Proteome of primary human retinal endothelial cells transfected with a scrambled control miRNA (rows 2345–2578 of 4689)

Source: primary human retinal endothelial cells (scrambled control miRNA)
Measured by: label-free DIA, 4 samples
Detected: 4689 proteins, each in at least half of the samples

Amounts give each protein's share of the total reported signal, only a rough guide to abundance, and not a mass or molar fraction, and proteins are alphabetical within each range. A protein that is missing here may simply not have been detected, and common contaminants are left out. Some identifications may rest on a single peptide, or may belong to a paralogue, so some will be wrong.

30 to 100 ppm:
{"gene": "AACS", "description": "Acetoacetyl-CoA synthetase"}
{"gene": "ABI1", "description": "Abl interactor 1"}
{"gene": "ABT1", "description": "Activator of basal transcription 1"}
{"gene": "ACTR10", "description": "Actin-related protein 10"}
{"gene": "AKT1", "description": "RAC-alpha serine/threonine-protein kinase"}
{"gene": "AMPD2", "description": "AMP deaminase 2"}
{"gene": "ANKHD1", "description": "Ankyrin repeat and KH domain-containing protein 1"}
{"gene": "ARAP1", "description": "Arf-GAP with Rho-GAP domain, ANK repeat and PH domain-containing protein 1"}
{"gene": "ARHGEF12", "description": "Rho guanine nucleotide exchange factor 12"}
{"gene": "ARL6IP1", "description": "ADP-ribosylation factor-like protein 6-interacting protein 1"}
{"gene": "ASCC2", "description": "Activating signal cointegrator 1 complex subunit 2"}
{"gene": "ATG3", "description": "Ubiquitin-like-conjugating enzyme ATG3"}
{"gene": "ATP13A1", "description": "Endoplasmic reticulum transmembrane helix translocase"}
{"gene": "ATXN2", "description": "Ataxin-2"}
{"gene": "BIRC6", "description": "Dual E2 ubiquitin-conjugating enzyme/E3 ubiquitin-protein ligase BIRC6"}
{"gene": "BMX", "description": "Cytoplasmic tyrosine-protein kinase BMX"}
{"gene": "BUD31", "description": "Protein BUD31 homolog"}
{"gene": "CAPNS1", "description": "Calpain small subunit 1"}
{"gene": "CBFB", "description": "Core-binding factor subunit beta"}
{"gene": "CBR3", "description": "Carbonyl reductase [NADPH] 3"}
{"gene": "CBX1", "description": "Chromobox protein homolog 1"}
{"gene": "CD46", "description": "Membrane cofactor protein"}
{"gene": "CD55", "description": "Complement decay-accelerating factor"}
{"gene": "CDC73", "description": "Parafibromin"}
{"gene": "CDK2", "description": "Cyclin-dependent kinase 2"}
{"gene": "CDK9", "description": "Cyclin-dependent kinase 9"}
{"gene": "CHMP1B", "description": "Charged multivesicular body protein 1b"}
{"gene": "CLASP2", "description": "CLIP-associating protein 2"}
{"gene": "CLEC16A", "description": "Protein CLEC16A"}
{"gene": "CMTR1", "description": "Cap-specific mRNA (nucleoside-2'-O-)-methyltransferase 1"}
{"gene": "CNPY3", "description": "Protein canopy homolog 3"}
{"gene": "CNTNAP1", "description": "Contactin-associated protein 1"}
{"gene": "COASY", "description": "Bifunctional coenzyme A synthase"}
{"gene": "COLEC12", "description": "Collectin-12"}
{"gene": "COPS6", "description": "COP9 signalosome complex subunit 6"}
{"gene": "COPS7A", "description": "COP9 signalosome complex subunit 7a"}
{"gene": "CPD", "description": "Carboxypeptidase D"}
{"gene": "CPSF4", "description": "Cleavage and polyadenylation specificity factor subunit 4"}
{"gene": "CRAT", "description": "Carnitine O-acetyltransferase"}
{"gene": "CTR9", "description": "RNA polymerase-associated protein CTR9 homolog"}
{"gene": "CTSC", "description": "Dipeptidyl peptidase 1"}
{"gene": "CTSL", "description": "Procathepsin L"}
{"gene": "CWC27", "description": "Spliceosome-associated protein CWC27 homolog"}
{"gene": "CWF19L1", "description": "CWF19-like protein 1"}
{"gene": "CYRIA", "description": "CYFIP-related Rac1 interactor A"}
{"gene": "CYTH2", "description": "Cytohesin-2"}
{"gene": "DDX20", "description": "Probable ATP-dependent RNA helicase DDX20"}
{"gene": "DEGS1", "description": "Sphingolipid delta(4)-desaturase DES1"}
{"gene": "DHRS7", "description": "Dehydrogenase/reductase SDR family member 7"}
{"gene": "DNAJB6", "description": "DnaJ homolog subfamily B member 6"}
{"gene": "DOCK7", "description": "Dedicator of cytokinesis protein 7"}
{"gene": "DPY19L1", "description": "Protein C-mannosyl-transferase DPY19L1"}
{"gene": "EBNA1BP2", "description": "Probable rRNA-processing protein EBP2"}
{"gene": "EDC3", "description": "Enhancer of mRNA-decapping protein 3"}
{"gene": "EHMT2", "description": "Histone-lysine N-methyltransferase EHMT2"}
{"gene": "ELP3", "description": "Elongator complex protein 3"}
{"gene": "EML4", "description": "Echinoderm microtubule-associated protein-like 4"}
{"gene": "ERC1", "description": "ELKS/Rab6-interacting/CAST family member 1"}
{"gene": "ETFDH", "description": "Electron transfer flavoprotein-ubiquinone oxidoreductase, mitochondrial"}
{"gene": "EXOC1", "description": "Exocyst complex component 1"}
{"gene": "EXOSC3", "description": "Exosome complex component RRP40"}
{"gene": "EXOSC7", "description": "Exosome complex component RRP42"}
{"gene": "EZH2", "description": "Histone-lysine N-methyltransferase EZH2"}
{"gene": "FAM3C", "description": "Protein FAM3C"}
{"gene": "FAR1", "description": "Fatty acyl-CoA reductase 1"}
{"gene": "FBXO7", "description": "F-box only protein 7"}
{"gene": "FHL1", "description": "Four and a half LIM domains protein 1"}
{"gene": "FHOD1", "description": "FH1/FH2 domain-containing protein 1"}
{"gene": "FKBP9", "description": "Peptidyl-prolyl cis-trans isomerase FKBP9"}
{"gene": "FNTB", "description": "Protein farnesyltransferase subunit beta"}
{"gene": "FSTL1", "description": "Follistatin-related protein 1"}
{"gene": "GAA", "description": "Lysosomal alpha-glucosidase"}
{"gene": "GALNT7", "description": "N-acetylgalactosaminyltransferase 7"}
{"gene": "GATAD2B", "description": "Transcriptional repressor p66-beta"}
{"gene": "GATD3", "description": "Glutamine amidotransferase-like class 1 domain-containing protein 3, mitochondrial"}
{"gene": "GGCX", "description": "Vitamin K-dependent gamma-carboxylase"}
{"gene": "GIMAP1", "description": "GTPase IMAP family member 1"}
{"gene": "GMPR", "description": "GMP reductase 1"}
{"gene": "GPKOW", "description": "G-patch domain and KOW motifs-containing protein"}
{"gene": "GSDME", "description": "Gasdermin-E"}
{"gene": "GSTM3", "description": "Glutathione S-transferase Mu 3"}
{"gene": "HIBADH", "description": "3-hydroxyisobutyrate dehydrogenase, mitochondrial"}
{"gene": "HK2", "description": "Hexokinase-2"}
{"gene": "HNRNPLL", "description": "Heterogeneous nuclear ribonucleoprotein L-like"}
{"gene": "IFT25", "description": "Intraflagellar transport protein 25 homolog"}
{"gene": "IMP3", "description": "U3 small nucleolar ribonucleoprotein protein IMP3"}
{"gene": "IRF2BP2", "description": "Interferon regulatory factor 2-binding protein 2"}
{"gene": "ISG15", "description": "Ubiquitin-like protein ISG15"}
{"gene": "ITSN2", "description": "Intersectin-2"}
{"gene": "JAGN1", "description": "Protein jagunal homolog 1"}
{"gene": "JAM3", "description": "Junctional adhesion molecule C"}
{"gene": "KLHL4", "description": "Kelch-like protein 4"}
{"gene": "LAMA5", "description": "Laminin subunit alpha-5"}
{"gene": "LIG3", "description": "DNA ligase 3"}
{"gene": "LRPAP1", "description": "Alpha-2-macroglobulin receptor-associated protein"}
{"gene": "LRRC57", "description": "Leucine-rich repeat-containing protein 57"}
{"gene": "LRRFIP2", "description": "Leucine-rich repeat flightless-interacting protein 2"}
{"gene": "LSM2", "description": "U6 snRNA-associated Sm-like protein LSm2"}
{"gene": "M6PR", "description": "Cation-dependent mannose-6-phosphate receptor"}
{"gene": "MAD1L1", "description": "Mitotic spindle assembly checkpoint protein MAD1"}
{"gene": "MAGT1", "description": "Dolichyl-diphosphooligosaccharide--protein glycosyltransferase subunit MAGT1"}
{"gene": "MAP2K6", "description": "Dual specificity mitogen-activated protein kinase kinase 6"}
{"gene": "MBD2", "description": "Methyl-CpG-binding domain protein 2"}
{"gene": "MED15", "description": "Mediator of RNA polymerase II transcription subunit 15"}
{"gene": "MON2", "description": "Protein MON2 homolog"}
{"gene": "MPG", "description": "DNA-3-methyladenine glycosylase"}
{"gene": "MRPL16", "description": "Large ribosomal subunit protein uL16m"}
{"gene": "MRPL40", "description": "Large ribosomal subunit protein mL40"}
{"gene": "MRPS17", "description": "Small ribosomal subunit protein uS17m"}
{"gene": "MRPS18B", "description": "Small ribosomal subunit protein mS40"}
{"gene": "MRPS25", "description": "Small ribosomal subunit protein mS25"}
{"gene": "MRPS6", "description": "Small ribosomal subunit protein bS6m"}
{"gene": "MT-ND1", "description": "NADH-ubiquinone oxidoreductase chain 1"}
{"gene": "MTG1", "description": "Mitochondrial ribosome-associated GTPase 1"}
{"gene": "MTHFD2", "description": "Bifunctional methylenetetrahydrofolate dehydrogenase/cyclohydrolase, mitochondrial"}
{"gene": "MVB12A", "description": "Multivesicular body subunit 12A"}
{"gene": "MYO9B", "description": "Unconventional myosin-IXb"}
{"gene": "NDUFA10", "description": "NADH dehydrogenase [ubiquinone] 1 alpha subcomplex subunit 10, mitochondrial"}
{"gene": "NDUFA6", "description": "NADH dehydrogenase [ubiquinone] 1 alpha subcomplex subunit 6"}
{"gene": "NDUFS5", "description": "NADH dehydrogenase [ubiquinone] iron-sulfur protein 5"}
{"gene": "NEDD4", "description": "E3 ubiquitin-protein ligase NEDD4"}
{"gene": "NEK9", "description": "Serine/threonine-protein kinase Nek9"}
{"gene": "NELFB", "description": "Negative elongation factor B"}
{"gene": "NIPSNAP3A", "description": "Protein NipSnap homolog 3A"}
{"gene": "NIT1", "description": "Deaminated glutathione amidase"}
{"gene": "NMD3", "description": "60S ribosomal export protein NMD3"}
{"gene": "NME3", "description": "Nucleoside diphosphate kinase 3"}
{"gene": "NOL10", "description": "Nucleolar protein 10"}
{"gene": "NOL11", "description": "Nucleolar protein 11"}
{"gene": "NOL4L", "description": "Nucleolar protein 4-like"}
{"gene": "NOL6", "description": "Nucleolar protein 6"}
{"gene": "NOL7", "description": "U3 small nucleolar RNA-associated protein NOL7"}
{"gene": "NOVA2", "description": "RNA-binding protein Nova-2"}
{"gene": "NR2F2", "description": "COUP transcription factor 2"}
{"gene": "NT5C2", "description": "Cytosolic purine 5'-nucleotidase"}
{"gene": "NUDT9", "description": "ADP-ribose pyrophosphatase, mitochondrial"}
{"gene": "NUP188", "description": "Nucleoporin NUP188"}
{"gene": "NUP88", "description": "Nuclear pore complex protein Nup88"}
{"gene": "OSBPL8", "description": "Oxysterol-binding protein-related protein 8"}
{"gene": "OSBPL9", "description": "Oxysterol-binding protein-related protein 9"}
{"gene": "PAAF1", "description": "Proteasomal ATPase-associated factor 1"}
{"gene": "PAIP1", "description": "Polyadenylate-binding protein-interacting protein 1"}
{"gene": "PATL1", "description": "Protein PAT1 homolog 1"}
{"gene": "PC", "description": "Pyruvate carboxylase, mitochondrial"}
{"gene": "PCBD1", "description": "Pterin-4-alpha-carbinolamine dehydratase"}
{"gene": "PEA15", "description": "Astrocytic phosphoprotein PEA-15"}
{"gene": "PELO", "description": "Protein pelota homolog"}
{"gene": "PHF6", "description": "PHD finger protein 6"}
{"gene": "PIGS", "description": "GPI-anchor transamidase component PIGS"}
{"gene": "PIP4K2A", "description": "Phosphatidylinositol 5-phosphate 4-kinase type-2 alpha"}
{"gene": "PITHD1", "description": "PITH domain-containing protein 1"}
{"gene": "PLEKHO2", "description": "Pleckstrin homology domain-containing family O member 2"}
{"gene": "PLPBP", "description": "Pyridoxal phosphate homeostasis protein"}
{"gene": "PLXNB2", "description": "Plexin-B2"}
{"gene": "POLDIP3", "description": "Polymerase delta-interacting protein 3"}
{"gene": "POLR1A", "description": "DNA-directed RNA polymerase I subunit RPA1"}
{"gene": "POLR1C", "description": "DNA-directed RNA polymerases I and III subunit RPAC1"}
{"gene": "POP1", "description": "Ribonucleases P/MRP protein subunit POP1"}
{"gene": "PPA2", "description": "Inorganic pyrophosphatase 2, mitochondrial"}
{"gene": "PPP4R1", "description": "Serine/threonine-protein phosphatase 4 regulatory subunit 1"}
{"gene": "PPP4R3A", "description": "Serine/threonine-protein phosphatase 4 regulatory subunit 3A"}
{"gene": "PRRC2A", "description": "Protein PRRC2A"}
{"gene": "PTGS1", "description": "Prostaglandin G/H synthase 1"}
{"gene": "RAB27A", "description": "Ras-related protein Rab-27A"}
{"gene": "RAB3GAP1", "description": "Rab3 GTPase-activating protein catalytic subunit"}
{"gene": "RAB5B", "description": "Ras-related protein Rab-5B"}
{"gene": "RAD21", "description": "Double-strand-break repair protein rad21 homolog"}
{"gene": "RAF1", "description": "RAF proto-oncogene serine/threonine-protein kinase"}
{"gene": "RBBP4", "description": "Histone-binding protein RBBP4"}
{"gene": "RBM12B", "description": "RNA-binding protein 12B"}
{"gene": "RBM15", "description": "RNA-binding protein 15"}
{"gene": "RFTN1", "description": "Raftlin"}
{"gene": "RMDN3", "description": "Regulator of microtubule dynamics protein 3"}
{"gene": "ROBO4", "description": "Roundabout homolog 4"}
{"gene": "ROCK1", "description": "Rho-associated protein kinase 1"}
{"gene": "RPA2", "description": "Replication protein A 32 kDa subunit"}
{"gene": "RPIA", "description": "Ribose-5-phosphate isomerase"}
{"gene": "RPRD1B", "description": "Regulation of nuclear pre-mRNA domain-containing protein 1B"}
{"gene": "RPS6KA4", "description": "Ribosomal protein S6 kinase alpha-4"}
{"gene": "RRP1B", "description": "Ribosomal RNA processing protein 1 homolog B"}
{"gene": "RRP9", "description": "U3 small nucleolar RNA-interacting protein 2"}
{"gene": "SAP18", "description": "Histone deacetylase complex subunit SAP18"}
{"gene": "SAP30BP", "description": "SAP30-binding protein"}
{"gene": "SCYL2", "description": "SCY1-like protein 2"}
{"gene": "SENP3", "description": "Sentrin-specific protease 3"}
{"gene": "SH3BGRL", "description": "Adapter SH3BGRL"}
{"gene": "SH3BGRL2", "description": "SH3 domain-binding glutamic acid-rich-like protein 2"}
{"gene": "SHROOM2", "description": "Protein Shroom2"}
{"gene": "SIL1", "description": "Nucleotide exchange factor SIL1"}
{"gene": "SKIC2", "description": "Superkiller complex protein 2"}
{"gene": "SLAIN2", "description": "SLAIN motif-containing protein 2"}
{"gene": "SLC12A4", "description": "Solute carrier family 12 member 4"}
{"gene": "SLC25A22", "description": "Mitochondrial glutamate carrier 1"}
{"gene": "SLC29A1", "description": "Equilibrative nucleoside transporter 1"}
{"gene": "SMARCD2", "description": "SWI/SNF-related matrix-associated actin-dependent regulator of chromatin subfamily D member 2"}
{"gene": "SMC2", "description": "Structural maintenance of chromosomes protein 2"}
{"gene": "SMC4", "description": "Structural maintenance of chromosomes protein 4"}
{"gene": "SMNDC1", "description": "Survival of motor neuron-related-splicing factor 30"}
{"gene": "SMPD1", "description": "Sphingomyelin phosphodiesterase"}
{"gene": "SPATS2", "description": "Spermatogenesis-associated serine-rich protein 2"}
{"gene": "SREK1", "description": "Splicing regulatory glutamine/lysine-rich protein 1"}
{"gene": "SRPK1", "description": "SRSF protein kinase 1"}
{"gene": "SSU72", "description": "RNA polymerase II subunit A C-terminal domain phosphatase SSU72"}
{"gene": "STAM2", "description": "Signal transducing adapter molecule 2"}
{"gene": "STXBP2", "description": "Syntaxin-binding protein 2"}
{"gene": "STXBP3", "description": "Syntaxin-binding protein 3"}
{"gene": "SYNJ2BP", "description": "Synaptojanin-2-binding protein"}
{"gene": "TBRG4", "description": "FAST kinase domain-containing protein 4"}
{"gene": "TGFBI", "description": "Transforming growth factor-beta-induced protein ig-h3"}
{"gene": "THOC1", "description": "THO complex subunit 1"}
{"gene": "TIE1", "description": "Tyrosine-protein kinase receptor Tie-1"}
{"gene": "TIMM50", "description": "Mitochondrial import inner membrane translocase subunit TIM50"}
{"gene": "TOR1A", "description": "Torsin-1A"}
{"gene": "TPMT", "description": "Thiopurine S-methyltransferase"}
{"gene": "TRAPPC3", "description": "Trafficking protein particle complex subunit 3"}
{"gene": "TRAPPC5", "description": "Trafficking protein particle complex subunit 5"}
{"gene": "TRIM47", "description": "E3 ubiquitin-protein ligase TRIM47"}
{"gene": "TRMT10C", "description": "tRNA methyltransferase 10 homolog C"}
{"gene": "TSG101", "description": "Tumor susceptibility gene 101 protein"}
{"gene": "TSNAX", "description": "Translin-associated protein X"}
{"gene": "TUBGCP3", "description": "Gamma-tubulin complex component 3"}
{"gene": "UBA3", "description": "NEDD8-activating enzyme E1 catalytic subunit"}
{"gene": "UBE4A", "description": "Ubiquitin conjugation factor E4 A"}
{"gene": "UBTD1", "description": "Ubiquitin domain-containing protein 1"}
{"gene": "USP8", "description": "Ubiquitin carboxyl-terminal hydrolase 8"}
{"gene": "VAC14", "description": "Protein VAC14 homolog"}
{"gene": "VPS26B", "description": "Vacuolar protein sorting-associated protein 26B"}
{"gene": "WDR36", "description": "WD repeat-containing protein 36"}
{"gene": "WDR43", "description": "WD repeat-containing protein 43"}
{"gene": "WDR75", "description": "WD repeat-containing protein 75"}
{"gene": "WLS", "description": "Protein wntless homolog"}
{"gene": "YIF1A", "description": "Protein YIF1A"}
{"gene": "ZCCHC3", "description": "Zinc finger CCHC domain-containing protein 3"}
{"gene": "ZNF638", "description": "Zinc finger protein 638"}